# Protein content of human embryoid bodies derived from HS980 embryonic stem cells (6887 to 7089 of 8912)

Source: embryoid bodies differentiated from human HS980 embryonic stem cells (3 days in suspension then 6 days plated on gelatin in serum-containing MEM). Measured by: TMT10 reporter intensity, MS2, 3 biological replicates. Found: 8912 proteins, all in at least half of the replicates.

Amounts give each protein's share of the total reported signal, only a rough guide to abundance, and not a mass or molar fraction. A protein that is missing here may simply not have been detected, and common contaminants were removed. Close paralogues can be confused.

| gene name | description | amount (ppm) |
| --- | --- | --- |
| BCL11A | BCL11 transcription factor A | 12 |
| CDCA7 | Cell division cycle-associated protein 7 | 12 |
| FBXO9 | F-box only protein 9 | 12 |
| GNB4 | Guanine nucleotide-binding protein subunit beta-4 | 11 |
| TPRN | Taperin | 11 |
| RELB | Transcription factor RelB | 11 |
| DNAH14 | Dynein axonemal heavy chain 14 | 11 |
| SFT2D3 | Vesicle transport protein SFT2C | 11 |
| SDSL | Serine dehydratase-like | 11 |
| HGSNAT | Heparan-alpha-glucosaminide N-acetyltransferase | 11 |
| MTERF3 | Transcription termination factor 3, mitochondrial | 11 |
| POMT1 | Protein O-mannosyl-transferase 1 | 11 |
| CHCHD2/CHCHD2P9 | Coiled-coil-helix-coiled-coil-helix domain-containing protein 2 | 11 |
| IFT22 | Intraflagellar transport protein 22 homolog | 11 |
| ATR | Serine/threonine-protein kinase ATR | 11 |
| PANK3 | Pantothenate kinase 3 | 11 |
| TRMT11 | tRNA (guanine(10)-N(2))-methyltransferase TRMT11 | 11 |
| GNG2 | Guanine nucleotide-binding protein G(I)/G(S)/G(O) subunit gamma-2 | 11 |
| TNFRSF12A | Tumor necrosis factor receptor superfamily member 12A | 11 |
| SAV1 | Protein salvador homolog 1 | 11 |
| CCDC174 | Coiled-coil domain-containing protein 174 | 11 |
| BCL2L12 | Bcl-2-like protein 12 | 11 |
| SPRY4 | Protein sprouty homolog 4 | 11 |
| BCL7A | B-cell CLL/lymphoma 7 protein family member A | 11 |
| ICAM3 | Intercellular adhesion molecule 3 | 11 |
| C4orf33 | UPF0462 protein C4orf33 | 11 |
| TARS3 | Threonine--tRNA ligase 2, cytoplasmic | 11 |
| SRXN1 | Sulfiredoxin-1 | 11 |
| CAMK1 | Calcium/calmodulin-dependent protein kinase type 1 | 11 |
| SLC27A1 | Long-chain fatty acid transport protein 1 | 11 |
| STC2 | Stanniocalcin-2 | 11 |
| MITD1 | MIT domain-containing protein 1 | 11 |
| KCTD1 | BTB/POZ domain-containing protein KCTD1 | 11 |
| EFCAB14 | EF-hand calcium-binding domain-containing protein 14 | 11 |
| ACAD11 | Acyl-CoA dehydrogenase family member 11 | 11 |
| ZFAND2B | AN1-type zinc finger protein 2B | 11 |
| YPEL5 | Protein yippee-like 5 | 11 |
| NDUFV3 | NADH dehydrogenase [ubiquinone] flavoprotein 3, mitochondrial | 11 |
| XYLT1 | Xylosyltransferase 1 | 11 |
| EVI5L | EVI5-like protein | 11 |
| RNF5 | E3 ubiquitin-protein ligase RNF5 | 11 |
| DSTYK | Dual serine/threonine and tyrosine protein kinase | 11 |
| WIPF3 | WAS/WASL-interacting protein family member 3 | 11 |
| ABITRAM | Protein Abitram | 11 |
| ZER1 | Protein zer-1 homolog | 11 |
| TCEAL8 | Transcription elongation factor A protein-like 8 | 11 |
| ZNF865 | Zinc finger protein 865 | 11 |
| POLR2K | DNA-directed RNA polymerases I, II, and III subunit RPABC4 | 11 |
| ATF7 | Cyclic AMP-dependent transcription factor ATF-7 | 11 |
| CEBPD | CCAAT/enhancer-binding protein delta | 11 |
| CFAP410 | Cilia- and flagella-associated protein 410 | 11 |
| SASS6 | Spindle assembly abnormal protein 6 homolog | 11 |
| PCBP4 | Poly(rC)-binding protein 4 | 11 |
| UBL3 | Ubiquitin-like protein 3 | 11 |
| KLHL15 | Kelch-like protein 15 | 11 |
| RECQL4 | ATP-dependent DNA helicase Q4 | 11 |
| RFLNA | Refilin-A | 11 |
| E2F4 | Transcription factor E2F4 | 11 |
| PITPNM2 | Membrane-associated phosphatidylinositol transfer protein 2 | 11 |
| ARHGAP22 | Rho GTPase-activating protein 22 | 11 |
| CMTM6 | CKLF-like MARVEL transmembrane domain-containing protein 6 | 11 |
| RNF141 | RING finger protein 141 | 11 |
| TBC1D20 | TBC1 domain family member 20 | 11 |
| B3GNT7 | UDP-GlcNAc:betaGal beta-1,3-N-acetylglucosaminyltransferase 7 | 11 |
| UBE3D | E3 ubiquitin-protein ligase E3D | 11 |
| GSTM1 | Glutathione S-transferase Mu 1 | 11 |
| PTX3 | Pentraxin-related protein PTX3 | 11 |
| UBE2B | Ubiquitin-conjugating enzyme E2 B | 11 |
| PAIP2B | Polyadenylate-binding protein-interacting protein 2B | 11 |
| TDRKH | Tudor and KH domain-containing protein | 11 |
| PLPP1 | Phospholipid phosphatase 1 | 11 |
| CDT1 | DNA replication factor Cdt1 | 11 |
| TNRC6A | Trinucleotide repeat-containing gene 6A protein | 11 |
| APBB1 | Amyloid beta precursor protein binding family B member 1 | 11 |
| VPS13B | Intermembrane lipid transfer protein VPS13B | 11 |
| IFIT2 | Interferon-induced protein with tetratricopeptide repeats 2 | 11 |
| EIF4EBP1 | Eukaryotic translation initiation factor 4E-binding protein 1 | 11 |
| PARL | Presenilin-associated rhomboid-like protein, mitochondrial | 11 |
| TSEN15 | tRNA-splicing endonuclease subunit Sen15 | 11 |
| FOXP1 | Forkhead box protein P1 | 11 |
| CDC42EP2 | Cdc42 effector protein 2 | 11 |
| RNF7 | RING-box protein 2 | 11 |
| ITGA4 | Integrin alpha-4 | 11 |
| HLA-C | HLA class I histocompatibility antigen, C alpha chain | 11 |
| FOXN3 | Forkhead box protein N3 | 11 |
| PAXIP1 | PAX-interacting protein 1 | 11 |
| RAB28 | Ras-related protein Rab-28 | 11 |
| STBD1 | Starch-binding domain-containing protein 1 | 11 |
| ITGB3 | Integrin beta-3 | 11 |
| TMT1B | Thiol S-methyltransferase TMT1B | 11 |
| RBM18 | Probable RNA-binding protein 18 | 11 |
| FANCA | Fanconi anemia group A protein | 11 |
| XPNPEP3 | Xaa-Pro aminopeptidase 3 | 11 |
| TNFRSF21 | Tumor necrosis factor receptor superfamily member 21 | 11 |
| SLC19A2 | Thiamine transporter 1 | 11 |
| RFXANK | DNA-binding protein RFXANK | 11 |
| NANP | N-acylneuraminate-9-phosphatase | 11 |
| JAG1 | Protein jagged-1 | 11 |
| FBXL6 | F-box/LRR-repeat protein 6 | 11 |
| FAM83F | Protein FAM83F | 11 |
| SLC25A33 | Solute carrier family 25 member 33 | 11 |
| SAYSD1 | SAYSvFN domain-containing protein 1 | 11 |
| PDPN | Podoplanin | 11 |
| LIG4 | DNA ligase 4 | 11 |
| FBXO5 | F-box only protein 5 | 11 |
| TNS2 | Tensin-2 | 11 |
| RNF170 | E3 ubiquitin-protein ligase RNF170 | 11 |
| NDFIP1 | NEDD4 family-interacting protein 1 | 11 |
| H7C0C1 | ATP synthase peripheral stalk subunit OSCP, mitochondrial | 11 |
| FAM111A | Serine protease FAM111A | 11 |
| STEAP1 | STEAP1 protein | 11 |
| SEMA3A | Semaphorin-3A | 11 |
| RUNX1T1 | Protein CBFA2T1 | 11 |
| CPEB4 | Cytoplasmic polyadenylation element-binding protein 4 | 11 |
| ATP6V0A4 | V-type proton ATPase 116 kDa subunit a 4 | 11 |
| C9orf40 | Uncharacterized protein C9orf40 | 11 |
| SUFU | Suppressor of fused homolog | 11 |
| APPBP2 | Amyloid protein-binding protein 2 | 11 |
| MLLT10 | Protein AF-10 | 11 |
| NR2C1 | Nuclear receptor subfamily 2 group C member 1 | 11 |
| DDA1 | DET1- and DDB1-associated protein 1 | 11 |
| RABEPK | Rab9 effector protein with kelch motifs | 11 |
| PBX3 | Pre-B-cell leukemia transcription factor 3 | 11 |
| NFYB | Nuclear transcription factor Y subunit beta | 11 |
| CD99L2 | CD99 antigen-like protein 2 | 11 |
| SYNM | Synemin | 11 |
| NACAD | NAC-alpha domain-containing protein 1 | 11 |
| SDC3 | Syndecan-3 | 11 |
| QPCTL | Glutaminyl-peptide cyclotransferase-like protein | 11 |
| TRUB2 | Pseudouridylate synthase TRUB2, mitochondrial | 11 |
| USP6NL | USP6 N-terminal-like protein | 11 |
| TWNK | Twinkle mtDNA helicase | 10 |
| LXN | Latexin | 10 |
| PAIP2 | Polyadenylate-binding protein-interacting protein 2 | 10 |
| SCAI | Protein SCAI | 10 |
| MTFMT | Methionyl-tRNA formyltransferase, mitochondrial | 10 |
| ZFP82 | Zinc finger protein 82 homolog | 10 |
| URGCP | Up-regulator of cell proliferation | 10 |
| KDM1B | Lysine-specific histone demethylase 2 | 10 |
| FZD6 | Frizzled-6 | 10 |
| SAC3D1 | SAC3 domain-containing protein 1 | 10 |
| GPAM | Glycerol-3-phosphate acyltransferase 1, mitochondrial | 10 |
| ACADL | Long-chain specific acyl-CoA dehydrogenase, mitochondrial | 10 |
| CDC42EP1 | Cdc42 effector protein 1 | 10 |
| LRR1 | Leucine-rich repeat protein 1 | 10 |
| NCOA7 | Nuclear receptor coactivator 7 | 10 |
| RNF185 | E3 ubiquitin-protein ligase RNF185 | 10 |
| TEAD2 | Transcriptional enhancer factor TEF-4 | 10 |
| HDDC3 | Guanosine-3',5'-bis(diphosphate) 3'-pyrophosphohydrolase MESH1 | 10 |
| DLX3 | Homeobox protein DLX-3 | 10 |
| FBP1 | Fructose-1,6-bisphosphatase 1 | 10 |
| CENPQ | Centromere protein Q | 10 |
| ELMO3 | Engulfment and cell motility protein 3 | 10 |
| ARHGAP8 | Rho GTPase-activating protein 8 | 10 |
| AP4M1 | AP-4 complex subunit mu-1 | 10 |
| PSD3 | PH and SEC7 domain-containing protein 3 | 10 |
| ANGPTL3 | Angiopoietin-related protein 3 | 10 |
| ZNF208 | Zinc finger protein 208 | 10 |
| TMEM98 | Transmembrane protein 98 | 10 |
| TTC21B | Tetratricopeptide repeat protein 21B | 10 |
| STK11 | Serine/threonine-protein kinase STK11 | 10 |
| ACD | Adrenocortical dysplasia protein homolog | 10 |
| NELL2 | Protein kinase C-binding protein NELL2 | 10 |
| TMEM59 | Transmembrane protein 59 | 10 |
| SNUPN | Snurportin-1 | 10 |
| CENPS | Centromere protein S | 10 |
| DNAL1 | Dynein axonemal light chain 1 | 10 |
| TET1 | Methylcytosine dioxygenase TET1 | 10 |
| USP20 | Ubiquitin carboxyl-terminal hydrolase 20 | 10 |
| TTC9C | Tetratricopeptide repeat protein 9C | 10 |
| UBE3B | Ubiquitin-protein ligase E3B | 10 |
| BRAF | Serine/threonine-protein kinase B-raf | 10 |
| SLC26A6 | Solute carrier family 26 member 6 | 10 |
| DCUN1D3 | DCN1-like protein 3 | 10 |
| MMS22L | Protein MMS22-like | 10 |
| LIN37 | Protein lin-37 homolog | 10 |
| ELP4 | Elongator complex protein 4 | 10 |
| NCALD | Neurocalcin-delta | 10 |
| GPRC5B | G-protein coupled receptor family C group 5 member B | 10 |
| IFT20 | Intraflagellar transport protein 20 homolog | 10 |
| CD320 | CD320 antigen | 10 |
| TPD52 | Tumor protein D52 | 10 |
| KLHDC7A | Kelch domain-containing protein 7A | 10 |
| ADARB1 | Double-stranded RNA-specific editase 1 | 10 |
| LRRC14 | Leucine-rich repeat-containing protein 14 | 10 |
| POLE2 | DNA polymerase epsilon subunit 2 | 10 |
| PDE1C | Dual specificity calcium/calmodulin-dependent 3',5'-cyclic nucleotide phosphodiesterase 1C | 10 |
| PIP4P2 | Type 2 phosphatidylinositol 4,5-bisphosphate 4-phosphatase | 10 |
| GDPGP1 | GDP-D-glucose phosphorylase 1 | 10 |
| PIP4P1 | Type 1 phosphatidylinositol 4,5-bisphosphate 4-phosphatase | 10 |
| FGFR1OP2 | FGFR1 oncogene partner 2 | 10 |
| PIGW | Glucosaminyl-phosphatidylinositol-acyltransferase PIGW | 10 |
| TMOD1 | Tropomodulin-1 | 10 |
| NUMBL | Numb-like protein | 10 |
| EMP3 | Epithelial membrane protein 3 | 10 |
| SIPA1 | Signal-induced proliferation-associated protein 1 | 10 |
| CHSY1 | Chondroitin sulfate synthase 1 | 10 |
| TMEM237 | Transmembrane protein 237 | 10 |
| SKA2 | Spindle and kinetochore-associated protein 2 | 10 |
| MED30 | Mediator of RNA polymerase II transcription subunit 30 | 10 |
| MED11 | Mediator of RNA polymerase II transcription subunit 11 | 10 |
| YIPF6 | Protein YIPF6 | 10 |
| ACVR2B | Activin receptor type-2B | 10 |